== Homo sapiens FBXO6 (F-box only protein 6) ==

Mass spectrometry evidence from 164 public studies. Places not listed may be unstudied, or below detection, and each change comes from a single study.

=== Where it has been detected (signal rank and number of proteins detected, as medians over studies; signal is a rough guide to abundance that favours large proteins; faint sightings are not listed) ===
* CD8+ T cell clones: no. 970 of 2800 (1 study)
* KG-1a cells: no. 1500 of 6000 (1 study)
* MUTZ-3 cells: no. 1700 of 4200 (1 study)
* sperm: no. 1900 of 5000 (3 studies, 1600 to 2800)
* KG-1 cells: no. 2100 of 6000 (1 study)
* EOL-1 cells: no. 2200 of 5900 (1 study)
* SET-2 cells: no. 2500 of 5900 (1 study)
* T cells: no. 2200 of 4400 (3 studies, 1600 to 2900)
* SNU-C5 cells (Homo sapiens with Escherichia coli): no. 3200 of 9100 (1 study)
* low-density neutrophils: no. 1900 of 3200 (1 study)
* H460 cells: no. 2800 of 6500 (1 study)
* THP-1 cells (Homo sapiens with Semliki Forest virus): no. 2400 of 4900 (1 study)
* SNU-C5 cells: no. 3100 of 8000 (1 study)
* blood neutrophils: no. 2200 of 3800 (5 studies, 1700 to 3100)
* SKM-1 cells: no. 2700 of 6000 (1 study)
* neutrophils: no. 1900 of 3000 (3 studies, 910 to 3300)
* MV4-11 cells: no. 2900 of 6000 (3 studies, 1700 to 3400)
* activated CD4+ T cells: no. 2200 of 3400 (1 study)
* NCI-H2030 cells: no. 3000 of 6500 (2 studies, 2400 to 3700)
* LM3 cells: no. 2800 of 5300 (1 study)
* monocyte-derived macrophages: no. 2900 of 5700 (5 studies, 1900 to 3800)
* Jurkat cells: no. 3400 of 7400 (2 studies, 2400 to 4400)
* macrophages: no. 2500 of 3900 (1 study)
* hepatocyte spheroids: no. 2400 of 3700 (1 study)
* HL-60 cells: no. 2500 of 3800 (1 study)
* 2-cell embryo: no. 3200 of 6100 (1 study)
* GP2d cells: no. 3200 of 6200 (1 study)
* skeletal muscle: no. 2700 of 4400 (2 studies, 2300 to 3100)
* U937 cells: no. 3100 of 5400 (4 studies, 2700 to 4100)
* germinal vesicle oocytes: no. 3300 of 6000 (1 study)
* HCCLM3 cells: no. 3200 of 5800 (1 study)
* mesenchymal stem cells: no. 3300 of 6300 (1 study)
* head and neck squamous cell carcinoma tumor: no. 4100 of 9200 (1 study)
* iPSC-derived retinal pigment epithelium: no. 3700 of 7600 (1 study)
* PANC-1 cells: no. 3600 of 7200 (4 studies, 2600 to 4700)
* THP-1 cells: no. 3000 of 4800 (4 studies, 820 to 3900)
* SK-N-BE(2) cells: no. 3900 of 7600 (1 study)
* HCT116 cells: no. 3700 of 6700 (13 studies, middle half 3300 to 4000)
* renal proximal tubular epithelial cells: no. 3900 of 7500 (1 study)
* hepatocytes: no. 3000 of 4500 (1 study)
* RS4;11 cells: no. 3500 of 5800 (1 study)
* K562 cells: no. 3600 of 6200 (17 studies, middle half 3300 to 4000)
* HMy2.C1R cells: no. 4100 of 7700 (1 study)
* colon cancer cells: no. 3700 of 6100 (1 study)
* PLB-985 cells: no. 3600 of 5900 (1 study)
* renal proximal tubular epithelial cells (Homo sapiens with BK polyomavirus): no. 4100 of 7500 (1 study)
* CD8+ CAR-T cells: no. 3700 of 6400 (1 study)
* NCI-H929 cells: no. 4300 of 8500 (1 study)
* A549-ACE2 cells (Homo sapiens with Severe acute respiratory syndrome coronavirus 2): no. 3600 of 5700 (1 study)
* OCI-AML5 cells: no. 3600 of 5900 (1 study)
* pleura: no. 3500 of 5500 (1 study)
* A549 cells (Homo sapiens with Human adenovirus C serotype 5): no. 3700 of 5600 (1 study)
* BT-549 cells: no. 4200 of 7200 (2 studies, 4000 to 4300)
* Mono-Mac-6 cells: no. 3800 of 6000 (1 study)
* microglia: no. 4200 of 7200 (1 study)
* pancreatic tumor: no. 4300 of 7600 (1 study)
* 22Rv1 cells: no. 3600 of 5200 (1 study)
* intestinal epithelial cell monolayers: no. 3700 of 5500 (1 study)
* MIA PaCa-2 cells: no. 4100 of 6500 (4 studies, 3800 to 4700)
* A549-ACE2 cells: no. 3800 of 5700 (1 study)
* retinal pigment epithelium: no. 4300 of 7100 (1 study)
* urothelial cells: no. 4400 of 7500 (1 study)
* myocardium: no. 4000 of 6000 (1 study)
* T47D cells: no. 4300 of 6900 (1 study)
* RKO cells: no. 4400 of 7300 (1 study)
* urothelial cells (Homo sapiens with BK polyomavirus): no. 4500 of 7500 (1 study)
* ovarian tumor: no. 4500 of 7300 (1 study)
* tumor: no. 4200 of 6200 (1 study)
* jejunal enterocytes: no. 4200 of 6200 (1 study)
* SK-MEL-2 cells: no. 4800 of 8000 (1 study)
* organotypic epidermis: no. 4400 of 6700 (1 study)
* cultured cancer cells: no. 4900 of 8300 (1 study)
* OCI-AML2 cells: no. 4200 of 6100 (1 study)
* SW1990 cells: no. 4500 of 7000 (1 study)
* HAP1 cells: no. 5200 of 9000 (2 studies, 4500 to 5800)
* A549 cells: no. 5100 of 8600 (2 studies, 5000 to 5200)
* SK-MEL-28 cells: no. 5700 of 11000 (1 study)
* PC-3 cells: no. 5300 of 9000 (1 study)
* white matter: no. 4600 of 6900 (1 study)
* lymphoma cell lines: no. 5300 of 9100 (1 study)
* NCI-H1568 cells: no. 4800 of 7200 (1 study)
* osteoblasts: no. 4900 of 7100 (1 study)
* melanoma: no. 5100 of 7300 (1 study)
* mammary xenograft tumor (Homo sapiens with Mus musculus): no. 5400 of 8100 (1 study)
* IMR-90 cells: no. 5400 of 8100 (1 study)
* mobilized peripheral blood CD34+ cells: no. 5500 of 8300 (1 study)
* LS180 cells: no. 6300 of 11000 (1 study)
* leukemic stem/progenitor cells: no. 5400 of 7800 (1 study)
* JJN-3 cells: no. 5600 of 8400 (1 study)
* OCI-Ly1 cells: no. 5400 of 7900 (1 study)
* NCI-H1975 cells: no. 5500 of 7900 (1 study)
* kidney tubular epithelial cells: no. 5900 of 9200 (1 study)
* trophectoderm-like cells: no. 5900 of 8600 (1 study)
* iPSC-derived macrophages: no. 6100 of 9100 (1 study)
* MDA-MB-468 cells: no. 6900 of 11000 (1 study)
* MDA-MB-231 cells: no. 6500 of 9400 (1 study)

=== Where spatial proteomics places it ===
* cytosol: A549 cells

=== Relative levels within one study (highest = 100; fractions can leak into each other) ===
* T47D cells 100, MDA-MB-157 cells 79, HCC1419 cells 73, CAL-51 cells 71, down to BT-20 cells 20
* KG-1a cells 100, KG-1 cells 54, EOL-1 cells 50, SET-2 cells 41, down to MOLM-13 cells 7
* TALL-104 cells 100, COG-LL-356h cells 45, CCRF-SB cells 45, Kasumi-10 cells 38, down to 380 cells 6
* HCT116 cells 100, RPE1 cells 11, HEK293T cells 4, U2OS cells 3
* NCI-H2030 cells 100, K562 cells 75, SK-MEL-2 cells 55, NCI-H1975 cells 42, down to MCF7 cells 16
* PANC-1 cells 100, MIA PaCa-2 cells 39, SW1990 cells 27, HPAC cells 7, down to Panc 10.05 cells 4
* K562 cells 100, NOMO-1 cells 19, MOLM-16 cells 8

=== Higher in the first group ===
* human A549 lung epithelial cells carrying an ISG15-promoter Renilla reporter (AIR cells); IFN-beta deltaS13 10x vs mock: 1.7x (n=3)
* human stem cell-derived lung alveolar type II epithelial cells; nsp15 H235A EndoU mutant vs wild-type SARS-CoV-2 (72 h): quantified only in H235A 72h (n=3)
* primary B cells isolated from human peripheral blood and cultured; EBV infection (2 days) vs uninfected: 1.4x (n=3)
* primary B cells isolated from human peripheral blood and cultured; EBV infection (4 days) vs uninfected: 2.1x (n=3)
* primary B cells isolated from human peripheral blood and cultured; EBV infection (7 days) vs uninfected: 2x (n=3)
* primary B cells isolated from human peripheral blood and cultured; EBV infection (14 days) vs uninfected: 1.9x (n=3)
* primary B cells isolated from human peripheral blood and cultured; EBV infection (28 days) vs uninfected: 1.9x (n=3)
* human Calu-3 cells; SARS-CoV-2 infection (24 h) vs mock: 1.3x (n=3)
* human Calu-3 lung adenocarcinoma cells; ancestral SARS-CoV-2 (3 days) vs UV-inactivated ancestral virus: 2.1x (n=3)
* human Calu-3 lung adenocarcinoma cells; ancestral SARS-CoV-2 (3 days) vs not infected: 2x (n=3)
* human Calu-3 lung adenocarcinoma cells; alpha variant SARS-CoV-2 (3 days) vs not infected: 1.9x (n=3)
* human Calu-3 lung adenocarcinoma cells; ancestral SARS-CoV-2 (7 days) vs UV-inactivated ancestral virus: 1.7x (n=3); this study has 2 more such comparisons
* cultured human cardiac endothelial cells; interferon gamma vs untreated: quantified only in Cardiac IFNγ (n=3)
* primary human CD4 T cells; 100 U interferon-beta vs vehicle at time point 7: 1.8x (n=4)
* primary human CD4 T cells; 1000 U interferon-beta vs vehicle at time point 7: 1.9x (n=4)
* choroid plexus organoids grown from a human stem cell line; 1% O2 for 24 h then 24 h normoxia vs healthy normoxia: 2.2x (n=9)
* primary chronic lymphocytic leukemia B cells from peripheral blood of patients, cultured ex vivo; 96 h after BCR stimulation vs before stimulation: quantified only in 96 h (n=6)
* human HAP1 wild-type cells; IFNγ vs untreated: 1.7x (n=3)
* human HCT116 colorectal cancer cells; BRG1 knockout after 8 months vs early time point: 1.3x (n=2)
* human HFF-1 foreskin fibroblasts; HCMV infection (48 h) vs mock, in ZAP knockout cells: quantified only in KO HCMV 48h (n=4)
* induced hepatocytes differentiated from human iPSCs in culture vs human induced pluripotent stem cells; induced hepatocytes vs iPSCs, both control: quantified only in iHep control (n=5)
* macrophages differentiated from human induced pluripotent stem cells; IFNγ plus LPS (48 h) vs untreated: quantified only in M1 IFNγ+LPS (n=3)
* macrophages differentiated from human induced pluripotent stem cells; IFNγ plus LPS vs IL-4 (48 h): quantified only in M1 IFNγ+LPS (n=3)
* human iPSC-derived macrophages (KOLF2 line) differentiated in culture; LPS (24 h) vs unstimulated: 1.8x (n=3)
* human Ff-I01 iPSCs differentiated into hepatocyte-like cells in 2D culture; day 4 of differentiation vs day 0 iPSCs: 2x (n=2)
* human Ff-I01 iPSCs differentiated into hepatocyte-like cells in 2D culture; day 11 of differentiation vs day 0 iPSCs: 2.1x (n=3)
* human Ff-I01 iPSCs differentiated into hepatocyte-like cells in 2D culture; day 13 of differentiation vs day 0 iPSCs: 3.3x (n=3)
* human Ff-I01 iPSCs differentiated into hepatocyte-like cells in 2D culture; day 17 of differentiation vs day 0 iPSCs: 4.9x (n=2)
* human Ff-I01 iPSCs differentiated into hepatocyte-like cells in 2D culture; day 21 of differentiation vs day 0 iPSCs: 7.8x (n=3)
* human jejunal enteroids derived from adult stem cells; apical-out suspension culture vs Matrigel culture, both in differentiation medium for 6 days: 4.7x (n=4)
* human JeKo-1 mantle cell lymphoma cells with CRISPR activation; CTL019 CAR-T cells (3 days) vs no CAR-T cells, non-targeting control: 7.3x (n=3)
* cultured human kidney endothelial cells; interferon gamma vs untreated: 7.8x (n=3)
* human MHH-ES-1 Ewing sarcoma cells with doxycycline-inducible EWSR1-FLI1 shRNA; doxycycline-induced EWSR1-FLI1 knockdown vs untreated: 1.9x (n=3)
* in vitro polarized macrophages derived from blood monocytes of healthy donors; M1 polarization (LPS + IFN-gamma) vs M2 polarization (IL-4 + IL-13): 4.8x (n=3)
* human NCI-H1944 lung adenocarcinoma cells; IFN-γ (48 h) vs no IFN-γ, both with negative control siRNA: 1.3x (n=3)
* human NCI-H1944 lung adenocarcinoma cells; IFN-γ (24 h) vs no IFN-γ, both with PTP4A1 siRNA: 1.4x (n=3)
* human NCI-H1944 lung adenocarcinoma cells; IFN-γ (48 h) vs no IFN-γ, both with PTP4A1 siRNA: 1.4x (n=3)
* human OCI-Ly8 diffuse large B cell lymphoma cells; DOT1L inhibitor plus EZH2 inhibitor vs DMSO: 1.7x (n=4)
* human pancreatic ductal adenocarcinoma cells; sotorasib plus JWJ-01-306 vs sotorasib alone (5 days): 1.6x (n=3)
* human ReNcell neural stem cells differentiated into neurons; day 8 vs day 0 of neuronal induction, 2D culture: 1.7x (n=2)
* human ReNcell neural stem cells differentiated into neurons; day 18 vs day 0 of neuronal induction, 2D culture: 2x (n=2)
* human ReNcell neural stem cells differentiated into neurons; day 3 vs day 0 of neuronal induction, 3D culture: 1.9x (n=2)
* human ReNcell neural stem cells differentiated into neurons; day 18 vs day 0 of neuronal induction, 3D culture: 2.3x (n=2)
* human SH-SY5Y neuroblastoma cells; differentiation for 10 days vs undifferentiated, wild type: 1.9x (n=3)
* human SKOV3-IP1 ovarian cancer cells; 500 nM decitabine vs untreated: 2.7x (n=3)
* human SU-DHL-6 diffuse large B cell lymphoma cells; DOT1L inhibitor plus EZH2 inhibitor vs DMSO: 1.7x (n=4)
* intact dorsal forebrain-enriched telencephalic organoids grown from human H9 embryonic stem cells; day 90 vs day 60: 1.5x (n=3)
* human THP-1 cells; Semliki Forest virus infection vs mock: 1.6x (n=4)
* PMA-differentiated human THP-1 macrophages; MVA infection (12 h) vs mock-infected (12 h): 1.5x (n=2)
* PMA-differentiated human THP-1 macrophages; MVA infection with cytosine arabinoside (12 h) vs mock-infected (12 h): 1.5x (n=2)
* PMA-differentiated human THP-1 macrophages; heat-inactivated MVA (12 h) vs mock-infected (12 h): 2.3x (n=2)
* human naive pluripotent stem cells differentiated in 2D culture toward trophectoderm; 2% DMSO vs N2B27 medium without DMSO: 1.6x
* trophoblast organoids derived from human trophoblast stem cells; BAP1 overexpression vs control: 1.8x (n=3)

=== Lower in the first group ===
* FACS-sorted erythroid cells from in vitro differentiation of human CD34+ hematopoietic stem and progenitor cells; polychromatophilic stage vs late basophilic stage: 1.7x (n=4)
* human gingival fibroblasts cultured in vitro; HSV-1 infection 36 h vs 0 h: 1.7x (n=3)
* immature hepatocytes (day 16 of differentiation) derived from human embryonic stem cells; HNF4A DNA-binding domain deletion vs wild type, at day 16: quantified only in Day 16 WT (n=4)
* human induced pluripotent stem cells 201B7 vs human dermal fibroblasts HDF1388 in culture; iPSC 201B7 vs parental dermal fibroblasts: quantified only in Fibroblasts (n=3)
* human JeKo-1 mantle cell lymphoma cells with CRISPR activation; RNF19B activation vs non-targeting control, both after CTL019 CAR-T cells: 1.5x (n=3)
* lysosomes isolated by Lyso-IP from human K562 CRISPRi cells (total lysosomal extract); ATP6V1E1 knockdown vs non-targeting control: 1.8x (n=3)
* human K562 chronic myeloid leukemia cells and their imatinib-resistant derivative ImR; imatinib-resistant ImR vs parental K562, both drug-free: 1.7x (n=4)
* human MCF7 breast cancer cells; tamoxifen-resistant (TAMR) vs parental, both serum-starved and unstimulated: 1.7x (n=3)
* monocyte-derived myeloid cells from healthy human blood donors; CAF-induced MDSC vs immature dendritic cells: 3.2x (n=3)
* in vitro stimulated primary human T cells; chronic vs acute stimulation at day 8: 5.7x (n=3)
* human UM-Chor1 chordoma cells expressing Cas9; TBXT-inhibiting DARPin D4 vs control DARPin E3_5, both with non-targeting sgRNA: 1.6x (n=3)
* human UM-Chor1 chordoma cells expressing Cas9; TBXT-inhibiting DARPin D4 vs control DARPin E3_5, both with IGFBP3 knockout: 1.8x (n=3)

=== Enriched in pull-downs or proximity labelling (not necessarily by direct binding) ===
* anti-HA pull-downs from human A549 cells expressing HA-tagged viral proteins; HA-SARS-CoV ORF8 pull-down vs control pull-down: quantified only in SARS ORF8 (n=4)
* streptavidin pull-downs of surface proximity-biotinylated proteins from human BLM melanoma cells; anti-PD-L1 proximity biotinylation pull-down vs IgG1 isotype control: 3.3x (n=3)
* Strep-Tactin pull-downs from human HEK293T cell lysate; ubiquitin pull-down vs empty beads: quantified only in ubiquitin (n=3)
* anti-myc pull-downs from human HEK293T cells; EMC1-myc (Bpa variants) pull-down vs empty vector control: quantified only in EMC1-myc Bpa (n=4)
* anti-FLAG pull-downs from human Huh7 cells expressing FLAG-tagged dengue virus envelope protein; wild-type envelope pull-down vs control pull-down: 16x (n=3)
* anti-FLAG pull-downs from human Huh7 cells expressing FLAG-tagged dengue virus envelope protein; E273T envelope pull-down vs control pull-down: 19x (n=3)

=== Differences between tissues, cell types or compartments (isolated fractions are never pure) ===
* Homo sapiens CD4+ T cells; nucleus vs cytosol, resting cells: 2x lower (n=3)
* Homo sapiens CD4+ T cells; membrane/organelle fraction vs cytosol, resting cells: 2.3x lower (n=3)
* laser-microdissected epithelial cells from human fallopian tube lesions and high-grade serous carcinoma; FOXJ1-positive vs FOXJ1-negative epithelium: 1.8x higher (n=25)

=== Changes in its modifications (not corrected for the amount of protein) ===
* S284 phosphorylation (Q9NRD1): human HCT116 cells; Salmonella infection (30 min) vs uninfected: 1.8x higher (n=3)